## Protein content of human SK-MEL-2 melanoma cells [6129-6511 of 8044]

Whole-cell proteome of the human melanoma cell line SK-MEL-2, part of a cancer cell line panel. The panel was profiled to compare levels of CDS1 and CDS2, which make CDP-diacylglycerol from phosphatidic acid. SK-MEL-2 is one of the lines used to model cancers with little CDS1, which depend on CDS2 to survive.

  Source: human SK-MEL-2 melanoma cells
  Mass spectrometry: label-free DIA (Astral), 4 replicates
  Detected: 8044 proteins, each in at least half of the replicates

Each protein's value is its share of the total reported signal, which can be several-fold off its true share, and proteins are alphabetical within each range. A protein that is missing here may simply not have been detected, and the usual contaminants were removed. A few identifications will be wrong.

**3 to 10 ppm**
gene	protein
ACTBL2	Beta-actin-like protein 2
ADAT3	Probable inactive tRNA-specific adenosine deaminase-like protein 3
ADCK1	AarF domain-containing protein kinase 1
ADIPOR2	Adiponectin receptor protein 2
AGAP1	Arf-GAP with GTPase, ANK repeat and PH domain-containing protein 1
AGO1	Protein argonaute-1
AGRN	Agrin
AGTPBP1	Cytosolic carboxypeptidase 1
AIRIM	AFG2-interacting ribosome maturation factor
AKAP11	A-kinase anchor protein 11
ALG11	GDP-Man:Man(3)GlcNAc(2)-PP-Dol alpha-1,2-mannosyltransferase
ALKBH3	Alpha-ketoglutarate-dependent dioxygenase alkB homolog 3
ALKBH4	Alpha-ketoglutarate-dependent dioxygenase alkB homolog 4
ALKBH8	tRNA (carboxymethyluridine(34)-5-O)-methyltransferase ALKBH8
AMMECR1	Nuclear protein AMMECR1
AMOTL1	Angiomotin-like protein 1
AMOTL2	Angiomotin-like protein 2
ANKRD11	Ankyrin repeat domain-containing protein 11
ANKRD27	Ankyrin repeat domain-containing protein 27
AP3M2	AP-3 complex subunit mu-2
AP4B1	AP-4 complex subunit beta-1
AP5Z1	AP-5 complex subunit zeta-1
APBB1IP	Amyloid beta A4 precursor protein-binding family B member 1-interacting protein
APBB2	Amyloid beta precursor protein binding family B member 2
APLP2	Amyloid beta precursor like protein 2
ARFRP1	ADP-ribosylation factor-related protein 1
ARHGAP10	Rho GTPase-activating protein 10
ARHGAP29	Rho GTPase-activating protein 29
ARHGAP45	Rho GTPase-activating protein 45
ARHGEF6	Rho guanine nucleotide exchange factor 6
ARL5B	ADP-ribosylation factor-like protein 5B
ARNT	Aryl hydrocarbon receptor nuclear translocator
ARPIN	Arpin
ARRDC1	Arrestin domain-containing protein 1
ASB15	Ankyrin repeat and SOCS box protein 15
ATG4C	Cysteine protease ATG4C
ATP11A	Phospholipid-transporting ATPase IH
ATP13A3	Polyamine-transporting ATPase 13A3
ATP6V0D2	V-type proton ATPase subunit d 2
ATRIP	ATR-interacting protein
B3GNT2	N-acetyllactosaminide beta-1,3-N-acetylglucosaminyltransferase 2
B4GALT3	Beta-1,4-galactosyltransferase 3
B4GALT5	Beta-1,4-galactosyltransferase 5
BCL7C	B-cell CLL/lymphoma 7 protein family member C
BCL9L	B-cell CLL/lymphoma 9-like protein
BCOR	BCL-6 corepressor
BICC1	Protein bicaudal C homolog 1
BLOC1S3	Biogenesis of lysosome-related organelles complex 1 subunit 3
BLTP2	Bridge-like lipid transfer protein family member 2
BLTP3B	Bridge-like lipid transfer protein family member 3B
BNIP3L	BCL2/adenovirus E1B 19 kDa protein-interacting protein 3-like
BRIP1	Fanconi anemia group J protein
BTN2A1	Butyrophilin subfamily 2 member A1
C3orf38	Uncharacterized protein C3orf38
CALCOCO2	Calcium-binding and coiled-coil domain-containing protein 2
CBR4	3-oxoacyl-[acyl-carrier-protein] reductase
CCDC85C	Coiled-coil domain-containing protein 85C
CCDC91	Coiled-coil domain-containing protein 91
CCNT2	Cyclin-T2
CDC42EP3	Cdc42 effector protein 3
CDC7	Cell division cycle 7-related protein kinase
CDCA3	Cell division cycle-associated protein 3
CDK8	Cyclin-dependent kinase 8
CENPL	Centromere protein L
CENPQ	Centromere protein Q
CEP152	Centrosomal protein of 152 kDa
CEP192	Centrosomal protein of 192 kDa
CEP290	Centrosomal protein of 290 kDa
CERS1	Ceramide synthase 1
CHCHD1	Small ribosomal subunit protein mS37
CHCHD5	Coiled-coil-helix-coiled-coil-helix domain-containing protein 5
CHD9	Chromodomain-helicase-DNA-binding protein 9
CHPF	Chondroitin sulfate synthase 2
CHST11	Carbohydrate sulfotransferase 11
CHURC1	Protein Churchill
CIB1	Calcium and integrin-binding protein 1
CIR1	Corepressor interacting with RBPJ 1
CLDND1	Claudin domain-containing protein 1
CLK4	Dual specificity protein kinase CLK4
CMC1	COX assembly mitochondrial protein homolog
CMIP	C-Maf-inducing protein
CMTM3	CKLF-like MARVEL transmembrane domain-containing protein 3
CNOT6	CCR4-NOT transcription complex subunit 6
CNOT6L	CCR4-NOT transcription complex subunit 6-like
CNOT8	CCR4-NOT transcription complex subunit 8
COL6A1	Collagen alpha-1(VI) chain
COMMD6	COMM domain-containing protein 6
COQ8A	Atypical kinase COQ8A, mitochondrial
COX17	Cytochrome c oxidase copper chaperone
COX18	Cytochrome c oxidase assembly protein COX18, mitochondrial
CRELD1	Protein disulfide isomerase CRELD1
CRTC1	CREB-regulated transcription coactivator 1
CSNK1G1	Casein kinase I isoform gamma-1
CT45A8/CT45A9/CT45A2	Cancer/testis antigen family 45 member A8
CUL9	Cullin-9
CUX2	Homeobox protein cut-like 2
CYP2U1	Cytochrome P450 2U1
CYREN	Cell cycle regulator of non-homologous end joining
DAB2IP	Disabled homolog 2-interacting protein
DAG1	Dystroglycan 1
DAPK1	Death-associated protein kinase 1
DDHD1	Phospholipase DDHD1
DDR2	Discoidin domain-containing receptor 2
DDX11/DDX11L8	ATP-dependent DNA helicase DDX11
DDX60	Probable ATP-dependent RNA helicase DDX60
DECR2	Peroxisomal 2,4-dienoyl-CoA reductase [(3E)-enoyl-CoA-producing]
DGLUCY	D-glutamate cyclase, mitochondrial
DHX32	Putative pre-mRNA-splicing factor ATP-dependent RNA helicase DHX32
DMD	Dystrophin
DOP1B	Protein DOP1B
DTL	Denticleless protein homolog
DUSP14	Dual specificity protein phosphatase 14
E2F4	Transcription factor E2F4
ECM1	Extracellular matrix protein 1
EDEM1	ER degradation-enhancing alpha-mannosidase-like protein 1
EEF2KMT	Protein-lysine N-methyltransferase EEF2KMT
ELF1	ETS-related transcription factor Elf-1
EMSY	BRCA2-interacting transcriptional repressor EMSY
ENG	Endoglin
ENOSF1	Mitochondrial enolase superfamily member 1
ENPP1	Ectonucleotide pyrophosphatase/phosphodiesterase family member 1
ERO1B	ERO1-like protein beta
ETS1	Protein C-ets-1
EXO1	Exonuclease 1
EXTL3	Exostosin-like 3
FADS3	Fatty acid desaturase 3
FAIM	Fas apoptotic inhibitory molecule 1
FAM168A	Protein FAM168A
FANCA	Fanconi anemia group A protein
FBXL20	F-box/LRR-repeat protein 20
FBXL3	F-box/LRR-repeat protein 3
FBXO11	F-box only protein 11
FBXO9	F-box only protein 9
FBXW5	F-box/WD repeat-containing protein 5
FBXW8	F-box/WD repeat-containing protein 8
FEZ2	Fasciculation and elongation protein zeta-2
FHIP1A	FHF complex subunit HOOK-interacting protein 1A
FITM2	Acyl-coenzyme A diphosphatase FITM2
FKBPL	FK506-binding protein-like
FLCN	Folliculin
FOSL2	Fos-related antigen 2
FRMD8	FERM domain-containing protein 8
GAB1	GRB2-associated-binding protein 1
GBP4	Guanylate-binding protein 4
GGT7	Glutathione hydrolase 7
GID8	Glucose-induced degradation protein 8 homolog
GMEB2	Glucocorticoid modulatory element-binding protein 2
GPN3	GPN-loop GTPase 3
GPRIN1	G protein-regulated inducer of neurite outgrowth 1
GREB1	Protein GREB1
GSKIP	GSK3B-interacting protein
GTSE1	G2 and S phase-expressed protein 1
GZF1	GDNF-inducible zinc finger protein 1
HECTD4	Probable E3 ubiquitin-protein ligase HECTD4
HLA-E	HLA class I histocompatibility antigen, alpha chain E
HMOX1	Heme oxygenase 1
HSD17B8	(3R)-3-hydroxyacyl-CoA dehydrogenase
HSPG2	Basement membrane-specific heparan sulfate proteoglycan core protein
ICE2	Little elongation complex subunit 2
INTS15	Integrator complex subunit 15
IQCB1	IQ calmodulin-binding motif-containing protein 1
IQSEC1	IQ motif and SEC7 domain-containing protein 1
ITFG2	KICSTOR complex protein ITFG2
ITGA7	Integrin alpha-7
ITPKB	Inositol-trisphosphate 3-kinase B
JADE3	Protein Jade-3
JMJD8	JmjC domain-containing protein 8
KDM2B	Lysine-specific demethylase 2B
KDM5A	Lysine-specific demethylase 5A
KIF18A	Kinesin-like protein KIF18A
KIF18B	Kinesin-like protein KIF18B
KLHDC3	Kelch domain-containing protein 3
KMT2A	Histone-lysine N-methyltransferase 2A
KPTN	KICSTOR complex protein kaptin
LAMA1	Laminin subunit alpha-1
LAMA4	Laminin subunit alpha-4
LENG8	Leukocyte receptor cluster member 8
LRIF1	Ligand-dependent nuclear receptor-interacting factor 1
LRRC1	Leucine-rich repeat-containing protein 1
LRRC8D	Volume-regulated anion channel subunit LRRC8D
MACIR	Macrophage immunometabolism regulator
MAGED1	Melanoma-associated antigen D1
MAP3K6	Mitogen-activated protein kinase kinase kinase 6
MAPDA	N6-Methyl-AMP deaminase
MAPK8	Mitogen-activated protein kinase 8
MBD1	Methyl-CpG-binding domain protein 1
MBNL3	Muscleblind-like protein 3
MBOAT2	Membrane-bound glycerophospholipid O-acyltransferase 2
MCM10	Protein MCM10 homolog
MCOLN1	Mucolipin-1
MEF2D	Myocyte-specific enhancer factor 2D
METTL9	Protein-L-histidine N-pros-methyltransferase
MEX3C	RNA-binding E3 ubiquitin-protein ligase MEX3C
Mgu	Uroporphyrinogen-III synthase
MIGA1	Mitoguardin 1
MINK1	Misshapen-like kinase 1
MIS12	Protein MIS12 homolog
MKNK1	MAP kinase-interacting serine/threonine-protein kinase 1
MLLT10	Protein AF-10
MOCS1	Molybdenum cofactor biosynthesis protein 1
MPZ	Myelin protein P0
MRS2	Magnesium transporter MRS2 homolog, mitochondrial
MRTFB	Myocardin-related transcription factor B
MT-ATP6	ATP synthase F(0) complex subunit a
MTCL1	Microtubule cross-linking factor 1
MTF2	Metal-response element-binding transcription factor 2
MTIF3	Translation initiation factor IF-3, mitochondrial
MTM1	Myotubularin
MTNAP1	Mitochondrial nucleoid-associated protein 1
MTRF1L	Peptide chain release factor 1-like, mitochondrial
MYO10	Unconventional myosin-X
MYO9A	Unconventional myosin-IXa
NAB1	NGFI-A-binding protein 1
NAF1	H/ACA ribonucleoprotein complex non-core subunit NAF1
NBEAL1	Neurobeachin-like protein 1
NEK4	Serine/threonine-protein kinase Nek4
NFKBIE	NF-kappa-B inhibitor epsilon
NFX1	Transcriptional repressor NF-X1
NGEF	Ephexin-1
NHLRC3	NHL repeat-containing protein 3
NIPA1	Magnesium transporter NIPA1
NKIRAS2	NF-kappa-B inhibitor-interacting Ras-like protein 2
NOSTRIN	Nostrin
NR0B1	Nuclear receptor subfamily 0 group B member 1
NR4A1	Nuclear receptor subfamily 4immunitygroup A member 1
NTHL1	Endonuclease III-like protein 1
NXF2	Nuclear RNA export factor 2
OPHN1	Oligophrenin-1
ORMDL2	ORM1-like protein 2
PAN2	PAN2-PAN3 deadenylation complex catalytic subunit PAN2
PANK3	Pantothenate kinase 3
PARD6B	Partitioning defective 6 homolog beta
PDK1	[Pyruvate dehydrogenase (acetyl-transferring)] kinase isozyme 1, mitochondrial
PDZD8	PDZ domain-containing protein 8
PEAK1	Inactive tyrosine-protein kinase PEAK1
PEDS1	Plasmanylethanolamine desaturase 1
PFKFB4	6-phosphofructo-2-kinase/fructose-2,6-bisphosphatase 4
PGAP4	GPI-N-acetylgalactosamine transferase PGAP4
PGS1	CDP-diacylglycerol--glycerol-3-phosphate 3-phosphatidyltransferase, mitochondrial
PHAF1	Phagosome assembly factor 1
PHF2	Lysine-specific demethylase PHF2
PHLPP1	PH domain leucine-rich repeat-containing protein phosphatase 1
PICK1	PRKCA-binding protein
PIGW	Glucosaminyl-phosphatidylinositol-acyltransferase PIGW
PISD	Phosphatidylserine decarboxylase proenzyme, mitochondrial
PLAT	Tissue-type plasminogen activator
PLEKHG3	Pleckstrin homology domain-containing family G member 3
PMS1	PMS1 protein homolog 1
PMS2	Mismatch repair endonuclease PMS2
POC1A	POC1 centriolar protein homolog A
POC5	Centrosomal protein POC5
POLR3K	DNA-directed RNA polymerase III subunit RPC10
POMP	Proteasome maturation protein
POMT1	Protein O-mannosyl-transferase 1
POU2F1	POU domain, class 2, transcription factor 1
PPCDC	Phosphopantothenoylcysteine decarboxylase
PPM1H	Protein phosphatase 1H
PPP1R9A	Neurabin-1
PPP2CB	Serine/threonine-protein phosphatase 2A catalytic subunit beta isoform
PPP2R3A	Serine/threonine-protein phosphatase 2A regulatory subunit B'' subunit alpha
PRKAB2	5'-AMP-activated protein kinase subunit beta-2
PRKD2	Serine/threonine-protein kinase D2
PRR12	Proline-rich protein 12
PTEN	Phosphatidylinositol 3,4,5-trisphosphate 3-phosphatase and dual-specificity protein phosphatase PTEN
PTTG2/PTTG1	Securin-2
PUSL1	tRNA pseudouridine synthase-like 1
PXDC1	PX domain-containing protein 1
PYROXD2	Pyridine nucleotide-disulfide oxidoreductase domain-containing protein 2
QSOX1	Sulfhydryl oxidase 1
RAB3IP	Rab-3A-interacting protein
RAB4B	Ras-related protein Rab-4B
RABGAP1L	Rab GTPase-activating protein 1-like
RAD51B	DNA repair protein RAD51 homolog 2
RAD54L2	Helicase ARIP4
RAD9A	Cell cycle checkpoint control protein RAD9A
RBM15B	Putative RNA-binding protein 15B
RBM38/RBM24	RNA-binding protein 38
RC3H1	Roquin-1
REL	Proto-oncogene c-Rel
RGP1	RAB6A-GEF complex partner protein 2
RGS20	Regulator of G-protein signaling 20
RMDN2	Regulator of microtubule dynamics protein 2
RMI1	RecQ-mediated genome instability protein 1
RNF34	E3 ubiquitin-protein ligase RNF34
RNF41	E3 ubiquitin-protein ligase NRDP1
RPS6KB2	Ribosomal protein S6 kinase beta-2
RPUSD4	Pseudouridylate synthase RPUSD4, mitochondrial
RREB1	Ras-responsive element-binding protein 1
RSPRY1	RING finger and SPRY domain-containing protein 1
RUFY3	Protein RUFY3
S1PR2	Sphingosine 1-phosphate receptor 2
SC5D	Lathosterol oxidase
SEC61A2	Protein transport protein Sec61 subunit alpha isoform 2
SELENON	Selenoprotein N
SEPSECS	O-phosphoseryl-tRNA(Sec) selenium transferase
SETD7	Histone-lysine N-methyltransferase SETD7
SETMAR	Histone-lysine N-methyltransferase SETMAR
SEZ6L2	Seizure 6-like protein 2
SGK1	Serine/threonine-protein kinase Sgk1
SGTB	Small glutamine-rich tetratricopeptide repeat-containing protein beta
SHKBP1	SH3KBP1-binding protein 1
SIAE	Sialate O-acetylesterase
SIK2	Serine/threonine-protein kinase SIK2
SIK3	Serine/threonine-protein kinase SIK3
SIPA1L3	Signal-induced proliferation-associated 1-like protein 3
SLC15A4	Solute carrier family 15 member 4
SLC25A46	Mitochondrial outer membrane protein SLC25A46
SLC30A6	Zinc transporter 6
SLC38A7	Sodium-coupled neutral amino acid transporter 7
SLC41A3	Solute carrier family 41 member 3
SLC9A1	Sodium/hydrogen exchanger 1
SNAPC1	snRNA-activating protein complex subunit 1
SNTA1	Alpha-1-syntrophin
SNX14	Sorting nexin-14
SNX33	Sorting nexin-33
SORBS2	Sorbin and SH3 domain-containing protein 2
SOX6	Transcription factor SOX-6
SP2	Transcription factor Sp2
SPG7	Mitochondrial inner membrane m-AAA protease component paraplegin
SPICE1	Spindle and centriole-associated protein 1
SPINDOC	Spindlin interactor and repressor of chromatin-binding protein
SPIRE1	Protein spire homolog 1
SPP1	Osteopontin
SPPL2A	Signal peptide peptidase-like 2A
SS18L1	Calcium-responsive transactivator
ST3GAL1	CMP-N-acetylneuraminate-beta-galactosamide-alpha-2,3-sialyltransferase 1
STEAP3	Metalloreductase STEAP3
STK32C	Serine/threonine-protein kinase 32C
STXBP4	Syntaxin-binding protein 4
SUFU	Suppressor of fused homolog
SYNJ2	Synaptojanin-2
TAF5L	TAF5-like RNA polymerase II p300/CBP-associated factor-associated factor 65 kDa subunit 5L
TAMALIN	Protein TAMALIN
TAPT1	Transmembrane anterior posterior transformation protein 1 homolog
TBC1D20	TBC1 domain family member 20
TBC1D2B	TBC1 domain family member 2B
TDRD3	Tudor domain-containing protein 3
TFPI2	Tissue factor pathway inhibitor 2
TFPT	TCF3 fusion partner
TMED3	Transmembrane emp24 domain-containing protein 3
TMEM120B	Transmembrane protein 120B
TMEM181	Transmembrane protein 181
TMEM222	Transmembrane protein 222
TMEM53	Transmembrane protein 53
TOB2	Protein Tob2
TRAF1	TNF receptor-associated factor 1
TRIM38	E3 ubiquitin-protein ligase TRIM38
TRIM4	E3 ubiquitin-protein ligase TRIM4
TSPAN9	Tetraspanin-9
TTC8	Tetratricopeptide repeat protein 8
TWNK	Twinkle mtDNA helicase
TWSG1	Twisted gastrulation protein homolog 1
TYSND1	Peroxisomal leader peptide-processing protease
UBAP1	Ubiquitin-associated protein 1
UBR3	E3 ubiquitin-protein ligase UBR3
UBTD1	Ubiquitin domain-containing protein 1
UBXN4	UBX domain-containing protein 4
VPS13D	Intermembrane lipid transfer protein VPS13D
VPS8	Vacuolar protein sorting-associated protein 8 homolog
WDR4	tRNA (guanine-N(7)-)-methyltransferase non-catalytic subunit WDR4
WDR41	WD repeat-containing protein 41
WDR54	WD repeat-containing protein 54
WDR87	WD repeat-containing protein 87
WDTC1	WD and tetratricopeptide repeats protein 1
WEE1	Wee1-like protein kinase
WRN	Bifunctional 3'-5' exonuclease/ATP-dependent helicase WRN
WWOX	WW domain-containing oxidoreductase
ZBTB10	Zinc finger and BTB domain-containing protein 10
ZC3H3	Zinc finger CCCH domain-containing protein 3
ZCCHC10	Zinc finger CCHC domain-containing protein 10
ZCCHC4	rRNA N(6)-adenosine-methyltransferase ZCCHC4
ZDHHC13	Palmitoyltransferase ZDHHC13
ZDHHC21	Palmitoyltransferase ZDHHC21
ZFP36L2	mRNA decay activator protein ZFP36L2
ZFTRAF1	Zinc finger TRAF-type-containing protein 1
ZNF106	Zinc finger protein 106
ZNF318	Zinc finger protein 318
ZNF385A	Zinc finger protein 385A
ZNF446	Zinc finger protein 446
ZNF511	Zinc finger protein 511
ZNF581	Zinc finger protein 581
ZNF691	Zinc finger protein 691
ZNF827	Zinc finger protein 827